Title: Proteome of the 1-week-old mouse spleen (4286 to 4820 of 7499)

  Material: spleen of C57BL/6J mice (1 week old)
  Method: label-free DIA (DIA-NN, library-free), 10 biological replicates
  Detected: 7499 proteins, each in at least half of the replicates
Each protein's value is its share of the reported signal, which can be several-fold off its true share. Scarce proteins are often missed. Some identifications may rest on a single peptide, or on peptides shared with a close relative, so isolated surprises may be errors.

4286. Tatdn1 [Q6P8M1]: 10 ppm
4287. Ranbp9 [P69566]: 10 ppm
4288. Pank4 [Q80YV4]: 10 ppm
4289. Scoc [Q78YZ6]: 10 ppm
4290. Washc4 [Q3UMB9]: 10 ppm
4291. Glmp [Q9JHJ3]: 10 ppm
4292. Noc3l [Q8VI84]: 10 ppm
4293. Ric8a [Q3TIR3]: 10 ppm
4294. Dpp6 [Q9Z218]: 10 ppm
4295. Tax1bp3 [Q9DBG9]: 10 ppm
4296. Lamb1 [P02469]: 10 ppm
4297. Mcl1 [P97287]: 10 ppm
4298. Mrps18a [Q99N85]: 10 ppm
4299. Cmss1 [Q9CZT6]: 10 ppm
4300. Mtor [Q9JLN9]: 10 ppm
4301. Maea [Q4VC33]: 10 ppm
4302. Trp53i11 [Q4QQM4]: 10 ppm
4303. Gtf3c5 [Q8R2T8]: 10 ppm
4304. Q3TQI7, Splicing factor C9orf78 homolog: 10 ppm
4305. Stx2 [Q00262]: 10 ppm
4306. Gbp5 [Q8CFB4]: 10 ppm
4307. Dpp4 [P28843]: 10 ppm
4308. Unc13d [B2RUP2]: 10 ppm
4309. Armc6 [Q8BNU0]: 10 ppm
4310. Tdrd3 [Q91W18]: 10 ppm
4311. Mmp8 [O70138]: 10 ppm
4312. Cdh11 [P55288]: 10 ppm
4313. Yif1b [Q9CX30]: 10 ppm
4314. Pde5a [Q8CG03]: 10 ppm
4315. Esam [Q925F2]: 10 ppm
4316. Aven [Q9D9K3]: 10 ppm
4317. Tmem123 [Q91Z22]: 10 ppm
4318. Utp25 [Q8BTT6]: 10 ppm
4319. Scyl1 [Q9EQC5]: 10 ppm
4320. Otud6b [Q8K2H2]: 10 ppm
4321. Timm22 [Q9CQ85]: 10 ppm
4322. Plod2 [Q9R0B9]: 10 ppm
4323. Wdr46 [Q9Z0H1]: 10 ppm
4324. Ndufaf1 [Q9CWX2]: 10 ppm
4325. Vps18 [Q8R307]: 10 ppm
4326. Senp3 [Q9EP97]: 10 ppm
4327. Vmn2r86 [G5E8Y4]: 10 ppm
4328. Etv6 [P97360]: 10 ppm
4329. Ddx49 [Q4FZF3]: 10 ppm
4330. Mrpl34 [Q99N91]: 10 ppm
4331. Eif1ad [Q3THJ3]: 10 ppm
4332. Arhgap18 [Q8K0Q5]: 10 ppm
4333. Znf622 [Q91VY9]: 10 ppm
4334. Snx4 [Q91YJ2]: 10 ppm
4335. Bcl10 [Q9Z0H7]: 10 ppm
4336. Apobr [Q8VBT6]: 10 ppm
4337. Hopx [Q8R1H0]: 10 ppm
4338. Chek2 [Q9Z265]: 10 ppm
4339. Ankrd12 [G5E893]: 10 ppm
4340. Vps13a [Q5H8C4]: 10 ppm
4341. Q8K039, Uncharacterized protein KIAA1143 homolog: 10 ppm
4342. Siglec1 [Q62230]: 10 ppm
4343. Fxyd1 [Q9Z239]: 10 ppm
4344. Washc1 [Q8VDD8]: 10 ppm
4345. Senp1 [P59110]: 10 ppm
4346. Sez6l [Q6P1D5]: 10 ppm
4347. Islr [Q6GU68]: 10 ppm
4348. Ldlrap1 [Q8C142]: 10 ppm
4349. Cracd [Q5PR69]: 10 ppm
4350. Dnajc1 [Q61712]: 10 ppm
4351. Ufsp2 [Q99K23]: 10 ppm
4352. Pls1 [Q3V0K9]: 10 ppm
4353. Ncdn [Q9Z0E0]: 10 ppm
4354. Wiz [O88286]: 10 ppm
4355. Rxra [P28700]: 10 ppm
4356. Rsrc2 [A2RTL5]: 10 ppm
4357. Wdr75 [Q3U821]: 10 ppm
4358. Sfswap [Q3USH5]: 10 ppm
4359. Dock1 [Q8BUR4]: 10 ppm
4360. Kctd12b [Q8C7J6]: 10 ppm
4361. Arsa [P50428]: 10 ppm
4362. Hspa12b [Q9CZJ2]: 10 ppm
4363. Ppef2 [O35385]: 10 ppm
4364. Tfcp2 [Q9ERA0]: 10 ppm
4365. Gemin6 [Q9CX53]: 10 ppm
4366. Ppfia1 [B2RXQ2]: 10 ppm
4367. Zc3h7a [E9PWW6]: 10 ppm
4368. Pogz [Q8BZH4]: 10 ppm
4369. H1-6 [Q07133]: 10 ppm
4370. Mecp2 [Q9Z2D6]: 10 ppm
4371. Eif2d [Q61211]: 10 ppm
4372. Mettl1 [Q9Z120]: 10 ppm
4373. 9930021J03Rik [H3BKP8]: 10 ppm
4374. Skic3 [F8VPK0]: 10 ppm
4375. Ctdspl2 [Q8BG15]: 10 ppm
4376. Sun1 [Q9D666]: 10 ppm
4377. Ints10 [Q8K2A7]: 10 ppm
4378. Rbm33 [Q9CXK9]: 10 ppm
4379. Cactin [Q9CS00]: 10 ppm
4380. Gabarap [Q9DCD6]: 10 ppm
4381. Pcnt [P48725]: 10 ppm
4382. Alkbh3 [Q8K1E6]: 10 ppm
4383. Ankle2 [Q6P1H6]: 9.9 ppm
4384. Gk [Q64516]: 9.9 ppm
4385. Fcho1 [Q8K285]: 9.9 ppm
4386. Tp53bp1 [P70399]: 9.9 ppm
4387. Sars2 [Q9JJL8]: 9.9 ppm
4388. Parvg [Q9ERD8]: 9.9 ppm
4389. Itih1 [Q61702]: 9.9 ppm
4390. Acox3 [Q9EPL9]: 9.9 ppm
4391. Paxbp1 [P58501]: 9.9 ppm
4392. Atp2b3 [Q0VF55]: 9.9 ppm
4393. Arih2 [Q9Z1K6]: 9.9 ppm
4394. Terf2 [O35144]: 9.9 ppm
4395. Ikbkg [O88522]: 9.9 ppm
4396. Ints8 [Q80V86]: 9.9 ppm
4397. Reep6 [Q9JM62]: 9.9 ppm
4398. Ehmt2 [Q9Z148]: 9.9 ppm
4399. Cask [O70589]: 9.9 ppm
4400. Wdr7 [Q920I9]: 9.9 ppm
4401. Poglut3 [G5E897]: 9.9 ppm
4402. Nacc1 [Q7TSZ8]: 9.9 ppm
4403. Ptpn7 [Q8BUM3]: 9.9 ppm
4404. Trappc12 [Q8K2L8]: 9.9 ppm
4405. Trim47 [Q8C0E3]: 9.9 ppm
4406. Rnf14 [Q9JI90]: 9.9 ppm
4407. Pole [Q9WVF7]: 9.9 ppm
4408. Gabpb1 [Q00420]: 9.9 ppm
4409. Gtf2h5 [Q8K2X8]: 9.9 ppm
4410. Znfx1 [Q8R151]: 9.9 ppm
4411. Mcat [Q8R3F5]: 9.9 ppm
4412. Trmt1 [Q3TX08]: 9.9 ppm
4413. Aplp2 [Q06335]: 9.9 ppm
4414. Sec24a [Q3U2P1]: 9.9 ppm
4415. Wdr45 [Q91VM3]: 9.8 ppm
4416. Nme4 [Q9WV84]: 9.8 ppm
4417. Sh3pxd2b [A2AAY5]: 9.8 ppm
4418. Zfyve1 [Q810J8]: 9.8 ppm
4419. Tm9sf1 [Q9DBU0]: 9.8 ppm
4420. Tbc1d5 [Q80XQ2]: 9.8 ppm
4421. Mrpl16 [Q99N93]: 9.8 ppm
4422. Ndufaf7 [Q9CWG8]: 9.8 ppm
4423. Tex264 [E9Q137]: 9.8 ppm
4424. Ccdc121rt1 [E9Q6D3]: 9.8 ppm
4425. Rasa1 [E9PYG6]: 9.8 ppm
4426. Man1a1 [P45700]: 9.8 ppm
4427. Gfi1b [O70237]: 9.8 ppm
4428. Tmbim6 [Q9D2C7]: 9.8 ppm
4429. Fut11 [Q8BHC9]: 9.8 ppm
4430. Nadk [P58058]: 9.8 ppm
4431. Ppp1r21 [Q3TDD9]: 9.8 ppm
4432. Ndufb2 [Q9CPU2]: 9.8 ppm
4433. Pde2a [Q922S4]: 9.8 ppm
4434. Med10 [Q9CXU0]: 9.7 ppm
4435. Lonp2 [Q9DBN5]: 9.7 ppm
4436. Arvcf [P98203]: 9.7 ppm
4437. Gale [Q8R059]: 9.7 ppm
4438. Trappc11 [B2RXC1]: 9.7 ppm
4439. Mcfd2 [Q8K5B2]: 9.7 ppm
4440. Mrps2 [Q924T2]: 9.7 ppm
4441. Pabpc2 [Q62029]: 9.7 ppm
4442. Sigmar1 [O55242]: 9.7 ppm
4443. Ntan1 [Q64311]: 9.7 ppm
4444. Ank3 [G5E8K5]: 9.7 ppm
4445. Aacs [Q9D2R0]: 9.7 ppm
4446. Clptm1l [Q8BXA5]: 9.7 ppm
4447. Lamc1 [P02468]: 9.7 ppm
4448. Gm884 [A2A9H6]: 9.7 ppm
4449. Zkscan1 [Q8BGS3]: 9.7 ppm
4450. Arhgap39 [P59281]: 9.7 ppm
4451. Manba [Q8K2I4]: 9.7 ppm
4452. Smdt1 [Q9DB10]: 9.7 ppm
4453. Erc1 [Q99MI1]: 9.7 ppm
4454. Cds2 [Q99L43]: 9.6 ppm
4455. Mboat7 [Q8CHK3]: 9.6 ppm
4456. Ngdn [Q9DB96]: 9.6 ppm
4457. Hikeshi [Q9DD02]: 9.6 ppm
4458. Glmn [Q8BZM1]: 9.6 ppm
4459. Igkv6-15 [A0A140T8M5]: 9.6 ppm
4460. Chmp6 [P0C0A3]: 9.6 ppm
4461. Dennd4c [A6H8H2]: 9.6 ppm
4462. Mtif2 [Q91YJ5]: 9.6 ppm
4463. Fcrla [Q920A9]: 9.6 ppm
4464. Phc2 [Q9QWH1]: 9.6 ppm
4465. Grk6 [O70293]: 9.6 ppm
4466. Rab43 [Q8CG50]: 9.6 ppm
4467. Sdsl [Q8R238]: 9.6 ppm
4468. Prex1 [Q69ZK0]: 9.6 ppm
4469. Foxk1 [P42128]: 9.6 ppm
4470. Qtrt1 [Q9JMA2]: 9.6 ppm
4471. Nsd2 [Q8BVE8]: 9.6 ppm
4472. Scaf1 [Q5U4C3]: 9.6 ppm
4473. Dclk1 [Q9JLM8]: 9.6 ppm
4474. Gtf3c2 [Q8BL74]: 9.6 ppm
4475. Mark3 [Q03141]: 9.6 ppm
4476. Zfpl1 [Q9DB43]: 9.5 ppm
4477. Shoc2 [O88520]: 9.5 ppm
4478. Riox2 [Q8CD15]: 9.5 ppm
4479. Ring1 [O35730]: 9.5 ppm
4480. Ilvbl [Q8BU33]: 9.5 ppm
4481. Pxk [Q8BX57]: 9.5 ppm
4482. Golgb1 [E9PVZ8]: 9.5 ppm
4483. Dhcr7 [O88455]: 9.5 ppm
4484. Tmem247 [Q497K7]: 9.5 ppm
4485. Timm10b [Q9WV96]: 9.5 ppm
4486. Itgax [Q9QXH4]: 9.5 ppm
4487. Ndufaf3 [Q9JKL4]: 9.5 ppm
4488. Naa30 [Q8CES0]: 9.5 ppm
4489. Aatf [Q9JKX4]: 9.5 ppm
4490. Nedd4l [Q8CFI0]: 9.5 ppm
4491. Atad2 [Q8CDM1]: 9.5 ppm
4492. Wdr44 [Q6NVE8]: 9.5 ppm
4493. Virma [A2AIV2]: 9.5 ppm
4494. Pigu [Q8K358]: 9.5 ppm
4495. Rtf2 [Q99K95]: 9.5 ppm
4496. Dapk3 [O54784]: 9.5 ppm
4497. Stxbp5 [Q8K400]: 9.4 ppm
4498. Akt1s1 [Q9D1F4]: 9.4 ppm
4499. Lman2l [P59481]: 9.4 ppm
4500. Slc2a1 [P17809]: 9.4 ppm
4501. Usf1 [Q61069]: 9.4 ppm
4502. Serpinf2 [Q61247]: 9.4 ppm
4503. Kifc5b [E9PUA5]: 9.4 ppm
4504. Stam [P70297]: 9.4 ppm
4505. Odr4 [Q4PJX1]: 9.4 ppm
4506. FRRS1 [Q8K385]: 9.4 ppm
4507. Kif14 [L0N7N1]: 9.4 ppm
4508. Kbtbd11 [Q8BNW9]: 9.4 ppm
4509. Jak3 [Q62137]: 9.4 ppm
4510. Eml1 [Q05BC3]: 9.4 ppm
4511. Shcbp1 [Q9Z179]: 9.4 ppm
4512. Rdh14 [Q9ERI6]: 9.4 ppm
4513. Noc2l [Q9WV70]: 9.4 ppm
4514. Mcm3ap [Q9WUU9]: 9.4 ppm
4515. Ccdc167 [Q9D162]: 9.4 ppm
4516. Ints6 [Q6PCM2]: 9.4 ppm
4517. Recql [Q9Z129]: 9.4 ppm
4518. Slc12a4 [Q9JIS8]: 9.3 ppm
4519. Hdhd5 [Q91WM2]: 9.3 ppm
4520. Myom3 [A2ABU4]: 9.3 ppm
4521. Inhca [Q9DBD0]: 9.3 ppm
4522. Rsf1 [E9PWW9]: 9.3 ppm
4523. Gnb4 [P29387]: 9.3 ppm
4524. Kif16b [B1AVY7]: 9.3 ppm
4525. Smim20 [D3Z7Q2]: 9.3 ppm
4526. Sp3 [O70494]: 9.3 ppm
4527. Ccdc86 [Q9JJ89]: 9.3 ppm
4528. Def6 [Q8C2K1]: 9.3 ppm
4529. Uqcc5 [Q8C1Q6]: 9.3 ppm
4530. Abcb1a [P21447]: 9.3 ppm
4531. Oxnad1 [Q8VE38]: 9.3 ppm
4532. Kif20a [P97329]: 9.3 ppm
4533. Syne3 [Q4FZC9]: 9.3 ppm
4534. Uba5 [Q8VE47]: 9.3 ppm
4535. Tspan9 [Q8BJU2]: 9.3 ppm
4536. Vps51 [Q3UVL4]: 9.3 ppm
4537. Aldh1b1 [Q9CZS1]: 9.3 ppm
4538. Ddx20 [Q9JJY4]: 9.3 ppm
4539. Kel [Q9EQF2]: 9.3 ppm
4540. Eef1akmt1 [Q9CY45]: 9.3 ppm
4541. Ighg3 [A0A1Y7VJN6]: 9.2 ppm
4542. Pon3 [Q62087]: 9.2 ppm
4543. Shank3 [Q4ACU6]: 9.2 ppm
4544. Trim58 [Q5NCC9]: 9.2 ppm
4545. Fuca1 [Q99LJ1]: 9.2 ppm
4546. Ptpn9 [O35239]: 9.2 ppm
4547. Abi3 [Q8BYZ1]: 9.2 ppm
4548. Abr [Q5SSL4]: 9.2 ppm
4549. Rabgef1 [Q9JM13]: 9.2 ppm
4550. Lrrc8a [Q80WG5]: 9.2 ppm
4551. Serping1 [P97290]: 9.2 ppm
4552. Ppp6r2 [Q8R3Q2]: 9.2 ppm
4553. Maz [P56671]: 9.2 ppm
4554. Akt2 [Q60823]: 9.2 ppm
4555. Nsmce2 [Q91VT1]: 9.2 ppm
4556. Macrod1 [Q922B1]: 9.2 ppm
4557. Naa38 [Q9D2U5]: 9.2 ppm
4558. Mtmr6 [Q8VE11]: 9.2 ppm
4559. Ints2 [Q80UK8]: 9.2 ppm
4560. Mrps18c [Q8R2L5]: 9.2 ppm
4561. Daglb [Q91WC9]: 9.2 ppm
4562. Rabac1 [Q9Z0S9]: 9.2 ppm
4563. Papss2 [O88428]: 9.2 ppm
4564. Sirt1 [Q923E4]: 9.2 ppm
4565. Chrne [P20782]: 9.2 ppm
4566. Steep1 [Q8VDP2]: 9.2 ppm
4567. Tlk1 [Q8C0V0]: 9.2 ppm
4568. Slc44a1 [Q6X893]: 9.1 ppm
4569. Stambp [Q9CQ26]: 9.1 ppm
4570. Trim12c [D3Z3L3]: 9.1 ppm
4571. Nbr1 [P97432]: 9.1 ppm
4572. Klf3 [Q60980]: 9.1 ppm
4573. Klhdc4 [Q921I2]: 9.1 ppm
4574. Neil3 [Q8K203]: 9.1 ppm
4575. Ptp4a2 [O70274]: 9.1 ppm
4576. Sdad1 [Q80UZ2]: 9.1 ppm
4577. Ccdc51 [Q3URS9]: 9.1 ppm
4578. Cebpz [P53569]: 9.1 ppm
4579. Eif4a2 [P10630]: 9.1 ppm
4580. Arl2bp [Q9D385]: 9.1 ppm
4581. Eya3 [P97480]: 9.1 ppm
4582. Dpep1 [P31428]: 9.1 ppm
4583. Selenok [Q9JLJ1]: 9.1 ppm
4584. Frmd8 [Q3UFK8]: 9.1 ppm
4585. Lpcat2 [Q8BYI6]: 9.1 ppm
4586. Palm [Q9Z0P4]: 9.1 ppm
4587. Tspan6 [O70401]: 9.1 ppm
4588. Nemp1 [Q6ZQE4]: 9.1 ppm
4589. Hscb [Q8K3A0]: 9.1 ppm
4590. Vmn2r97 [K7N6Z2]: 9.1 ppm
4591. Adh6a [E9Q5Z6]: 9.1 ppm
4592. Grcc10 [O35127]: 9 ppm
4593. Pitpnc1 [Q8K4R4]: 9 ppm
4594. Nhsl2 [B1AXH1]: 9 ppm
4595. Pctp [P53808]: 9 ppm
4596. Ctc1 [Q5SUQ9]: 9 ppm
4597. Gtpbp2 [Q3UJK4]: 9 ppm
4598. Pgm5 [Q8BZF8]: 9 ppm
4599. Ltn1 [Q6A009]: 9 ppm
4600. Rhob [P62746]: 9 ppm
4601. Adgre4 [Q91ZE5]: 9 ppm
4602. Tmem97 [Q8VD00]: 9 ppm
4603. Sdhaf2 [Q8C6I2]: 9 ppm
4604. Uxt [Q9WTZ0]: 9 ppm
4605. Rasip1 [Q3U0S6]: 9 ppm
4606. Tia1 [P52912]: 9 ppm
4607. Slc12a7 [Q9WVL3]: 9 ppm
4608. Polr3c [Q9D483]: 9 ppm
4609. Vps33a [Q9D2N9]: 9 ppm
4610. Scrn2 [Q8VCA8]: 9 ppm
4611. Chtf18 [Q8BIW9]: 9 ppm
4612. Elovl1 [Q9JLJ5]: 9 ppm
4613. Elf1 [Q60775]: 9 ppm
4614. Odf2 [A3KGV1]: 9 ppm
4615. Cetn2 [Q9R1K9]: 9 ppm
4616. Sirt7 [Q8BKJ9]: 9 ppm
4617. Serinc5 [Q8BHJ6]: 9 ppm
4618. Cops7b [Q8BV13]: 9 ppm
4619. Ascc3 [E9PZJ8]: 8.9 ppm
4620. Sel1l [Q9Z2G6]: 8.9 ppm
4621. Nr2c2 [P49117]: 8.9 ppm
4622. Cnot7 [Q60809]: 8.9 ppm
4623. Uqcc1 [Q9CWU6]: 8.9 ppm
4624. Ascc2 [Q91WR3]: 8.9 ppm
4625. Tom1l1 [Q923U0]: 8.9 ppm
4626. Prph [P15331]: 8.9 ppm
4627. Tpk1 [Q9R0M5]: 8.9 ppm
4628. Mef2d [Q63943]: 8.9 ppm
4629. Leprot [O89013]: 8.9 ppm
4630. Dok3 [Q9QZK7]: 8.9 ppm
4631. Klf13 [Q9JJZ6]: 8.9 ppm
4632. Cd79b [P15530]: 8.9 ppm
4633. Pak3 [Q61036]: 8.9 ppm
4634. Slc30a7 [Q9JKN1]: 8.9 ppm
4635. Lmod3 [E9QA62]: 8.9 ppm
4636. Cadm4 [Q8R464]: 8.9 ppm
4637. Mpig6b [D7PDD4]: 8.9 ppm
4638. Sort1 [Q6PHU5]: 8.9 ppm
4639. Ankrd44 [B2RXR6]: 8.9 ppm
4640. Trappc8 [A0A286YCX6]: 8.9 ppm
4641. Mrpl20 [Q9CQL4]: 8.8 ppm
4642. Iglv1 [A0A075B663]: 8.8 ppm
4643. Pomp [Q9CQT5]: 8.8 ppm
4644. Narf [Q9CYQ7]: 8.8 ppm
4645. Scaf4 [Q7TSH6]: 8.8 ppm
4646. Tcf12 [Q61286]: 8.8 ppm
4647. Tdp1 [Q8BJ37]: 8.8 ppm
4648. Igkv8-30 [A0A140T8M3]: 8.8 ppm
4649. Gga3 [Q8BMI3]: 8.8 ppm
4650. Naa35 [Q6PHQ8]: 8.8 ppm
4651. Med4 [Q9CQA5]: 8.8 ppm
4652. Mier3 [Q3UHF3]: 8.8 ppm
4653. Gtf3c3 [Q3TMP1]: 8.8 ppm
4654. Fam76a [Q922G2]: 8.8 ppm
4655. Mindy1 [Q76LS9]: 8.8 ppm
4656. Fdx1 [P46656]: 8.8 ppm
4657. Gorasp1 [Q91X51]: 8.8 ppm
4658. Zeb2 [Q9R0G7]: 8.8 ppm
4659. Pik3r4 [Q8VD65]: 8.8 ppm
4660. Ctsl [P06797]: 8.8 ppm
4661. Slc25a51 [Q5HZI9]: 8.8 ppm
4662. Col20a1 [Q923P0]: 8.8 ppm
4663. Qtrt2 [B8ZXI1]: 8.8 ppm
4664. Ralgps1 [A2AR50]: 8.8 ppm
4665. Ube2q1 [Q7TSS2]: 8.8 ppm
4666. Mtfp1 [Q9CRB8]: 8.7 ppm
4667. Mospd2 [Q9CWP6]: 8.7 ppm
4668. Farp1 [F8VPU2]: 8.7 ppm
4669. Med18 [Q9CZ82]: 8.7 ppm
4670. Prkar1b [P12849]: 8.7 ppm
4671. Tnfaip2 [Q61333]: 8.7 ppm
4672. Agpat4 [Q8K4X7]: 8.7 ppm
4673. Cdc42bpa [Q3UU96]: 8.7 ppm
4674. Ube4a [E9Q735]: 8.7 ppm
4675. Gnpnat1 [Q9JK38]: 8.7 ppm
4676. Ccnd3 [P30282]: 8.7 ppm
4677. Limch1 [Q3UH68]: 8.7 ppm
4678. Josd2 [Q9CR30]: 8.7 ppm
4679. Unc45a [Q99KD5]: 8.7 ppm
4680. Sap30 [O88574]: 8.7 ppm
4681. Pno1 [Q9CPS7]: 8.7 ppm
4682. Ccz1 [Q8C1Y8]: 8.7 ppm
4683. Ndc1 [Q8VCB1]: 8.7 ppm
4684. Hpgds [Q9JHF7]: 8.7 ppm
4685. Vldlr [P98156]: 8.7 ppm
4686. Wasl [Q91YD9]: 8.7 ppm
4687. Dag1 [Q62165]: 8.7 ppm
4688. Ark2n [Q8BH50]: 8.7 ppm
4689. Fgfr1op2 [Q9CRA9]: 8.7 ppm
4690. Vps26c [O35075]: 8.6 ppm
4691. Tbl1xr1 [Q8BHJ5]: 8.6 ppm
4692. Sil1 [Q9EPK6]: 8.6 ppm
4693. Ggps1 [Q9WTN0]: 8.6 ppm
4694. Fcf1 [Q9CTH6]: 8.6 ppm
4695. Kdm2a [P59997]: 8.6 ppm
4696. Znf326 [O88291]: 8.6 ppm
4697. Ctdsp1 [P58466]: 8.6 ppm
4698. Nmt2 [O70311]: 8.6 ppm
4699. Fcn1 [O70165]: 8.6 ppm
4700. Clcn4 [Q61418]: 8.6 ppm
4701. Bnip2 [O54940]: 8.6 ppm
4702. Trmt1l [A2RSY6]: 8.6 ppm
4703. Pstpip2 [Q99M15]: 8.6 ppm
4704. Pom121 [Q8K3Z9]: 8.6 ppm
4705. Cspg4 [Q8VHY0]: 8.6 ppm
4706. Os9 [Q8K2C7]: 8.6 ppm
4707. Spty2d1 [Q68FG3]: 8.6 ppm
4708. Timm21 [Q8CCM6]: 8.6 ppm
4709. Tmem160 [Q9D938]: 8.6 ppm
4710. Imp4 [Q8VHZ7]: 8.6 ppm
4711. Tlcd4 [Q8CGF5]: 8.6 ppm
4712. Tex30 [Q3TUU5]: 8.6 ppm
4713. Cygb [Q9CX80]: 8.5 ppm
4714. Prkrip1 [Q9CWV6]: 8.5 ppm
4715. Chchd7 [Q8K2Q5]: 8.5 ppm
4716. Msto1 [Q2YDW2]: 8.5 ppm
4717. Golga7 [Q91W53]: 8.5 ppm
4718. Polr1e [Q8K202]: 8.5 ppm
4719. Slc35b2 [Q91ZN5]: 8.5 ppm
4720. Polr1d [P97304]: 8.5 ppm
4721. Zc3h7b [F8VPP8]: 8.5 ppm
4722. Mrps33 [Q9D2R8]: 8.5 ppm
4723. Lgalsl [Q8VED9]: 8.5 ppm
4724. P2rx4 [Q9JJX6]: 8.5 ppm
4725. Spout1 [Q3UHX9]: 8.5 ppm
4726. Gps2 [Q921N8]: 8.5 ppm
4727. Actr1b [Q8R5C5]: 8.5 ppm
4728. Trim31 [Q8R0K2]: 8.5 ppm
4729. Urm1 [Q9D2P4]: 8.5 ppm
4730. Ankmy2 [Q3TPE9]: 8.5 ppm
4731. Me1 [P06801]: 8.5 ppm
4732. Cog4 [Q8R1U1]: 8.5 ppm
4733. Cd248 [Q91V98]: 8.5 ppm
4734. Rif1 [Q6PR54]: 8.5 ppm
4735. Q8VE95, UPF0598 protein C8orf82 homolog: 8.5 ppm
4736. Gdpd1 [Q9CRY7]: 8.5 ppm
4737. Adgrg1 [Q8K209]: 8.5 ppm
4738. Cir1 [Q9DA19]: 8.5 ppm
4739. Brd7 [O88665]: 8.5 ppm
4740. Coq7 [P97478]: 8.5 ppm
4741. Nol6 [Q8R5K4]: 8.5 ppm
4742. Smc6 [Q924W5]: 8.5 ppm
4743. Zzef1 [Q5SSH7]: 8.5 ppm
4744. Coq8a [Q60936]: 8.5 ppm
4745. Rps6kb2 [Q9Z1M4]: 8.5 ppm
4746. Abt1 [Q9QYL7]: 8.5 ppm
4747. Tusc3 [Q8BTV1]: 8.4 ppm
4748. Dpp8 [Q80YA7]: 8.4 ppm
4749. Aplf [Q9D842]: 8.4 ppm
4750. Surf1 [P09925]: 8.4 ppm
4751. Dnaaf5 [B9EJR8]: 8.4 ppm
4752. Tgs1 [Q923W1]: 8.4 ppm
4753. Ppp1r11 [Q8K1L5]: 8.4 ppm
4754. Themis2 [Q91YX0]: 8.4 ppm
4755. Kat7 [Q5SVQ0]: 8.4 ppm
4756. Mkrn2 [Q9ERV1]: 8.4 ppm
4757. Strip1 [Q8C079]: 8.4 ppm
4758. Gys1 [Q9Z1E4]: 8.4 ppm
4759. Maip1 [Q8BHE8]: 8.4 ppm
4760. Gmeb1 [Q9JL60]: 8.4 ppm
4761. Lpxn [Q99N69]: 8.4 ppm
4762. Sidt2 [Q8CIF6]: 8.4 ppm
4763. Dhdh [Q9DBB8]: 8.4 ppm
4764. Oxsm [Q9D404]: 8.4 ppm
4765. Rala [P63321]: 8.4 ppm
4766. Pcif1 [P59114]: 8.4 ppm
4767. Irf2 [P23906]: 8.3 ppm
4768. Mapre3 [Q6PER3]: 8.3 ppm
4769. Ntpcr [Q9CQA9]: 8.3 ppm
4770. Mnat1 [P51949]: 8.3 ppm
4771. Gpr182 [P43142]: 8.3 ppm
4772. Slc31a1 [Q8K211]: 8.3 ppm
4773. Reps1 [O54916]: 8.3 ppm
4774. Nme7 [Q9QXL8]: 8.3 ppm
4775. Pex39 [Q9D727]: 8.3 ppm
4776. Marco [Q60754]: 8.3 ppm
4777. Dhrs13 [Q5SS80]: 8.3 ppm
4778. Grik2 [P39087]: 8.3 ppm
4779. Ankzf1 [Q80UU1]: 8.3 ppm
4780. Orc6 [Q9WUJ8]: 8.3 ppm
4781. Tax1bp1 [Q3UKC1]: 8.3 ppm
4782. Pak1 [O88643]: 8.3 ppm
4783. Vwa8 [Q8CC88]: 8.3 ppm
4784. Ptpn12 [P35831]: 8.3 ppm
4785. Lias [Q99M04]: 8.3 ppm
4786. Jup [Q02257]: 8.3 ppm
4787. Tnfaip8l2 [Q9D8Y7]: 8.3 ppm
4788. Elp5 [Q99L85]: 8.3 ppm
4789. Vps35l [Q8BWQ6]: 8.3 ppm
4790. Cenpc [P49452]: 8.3 ppm
4791. Xpnpep3 [B7ZMP1]: 8.3 ppm
4792. Jmjd1c [Q69ZK6]: 8.3 ppm
4793. Cd163 [Q2VLH6]: 8.3 ppm
4794. Maged2 [Q9ER67]: 8.2 ppm
4795. Mocs1 [Q5RKZ7]: 8.2 ppm
4796. Rps6ka5 [Q8C050]: 8.2 ppm
4797. Ltb [P41155]: 8.2 ppm
4798. S100a14 [Q9D2Q8]: 8.2 ppm
4799. Gstt3 [Q99L20]: 8.2 ppm
4800. Crtc2 [Q3U182]: 8.2 ppm
4801. Csad [Q9DBE0]: 8.2 ppm
4802. Mif4gd [Q3UBZ5]: 8.2 ppm
4803. Irf2bpl [Q8K3X4]: 8.2 ppm
4804. Hmg20a [Q9DC33]: 8.2 ppm
4805. Itga9 [B8JK39]: 8.2 ppm
4806. Arid1b [E9Q4N7]: 8.2 ppm
4807. Emc3 [Q99KI3]: 8.2 ppm
4808. Lsm14b [Q8CGC4]: 8.2 ppm
4809. Pdgfrb [P05622]: 8.2 ppm
4810. Vps33b [P59016]: 8.2 ppm
4811. Mt1 [P02802]: 8.2 ppm
4812. Natd1 [Q9DBW3]: 8.2 ppm
4813. Zdhhc17 [Q80TN5]: 8.2 ppm
4814. Wfs1 [P56695]: 8.2 ppm
4815. Mink1 [Q9JM52]: 8.2 ppm
4816. Zng1 [Q8VEH6]: 8.2 ppm
4817. Cnnm3 [Q32NY4]: 8.1 ppm
4818. Q8VCE4, Uncharacterized protein C9orf40 homolog: 8.1 ppm
4819. Cdc6 [O89033]: 8.1 ppm
4820. Mlkl [Q9D2Y4]: 8.1 ppm